Alpha-glucosidase (LOC100816950), Glycine max

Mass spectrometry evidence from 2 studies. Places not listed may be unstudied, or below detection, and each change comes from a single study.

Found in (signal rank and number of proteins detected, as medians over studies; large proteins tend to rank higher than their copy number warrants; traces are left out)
* tofu [no. 710 of 1300 (1 study)]
* miso (microbial community with Glycine max) [no. 710 of 1200 (1 study)]
* leaf [no. 4800 of 7200 (1 study)]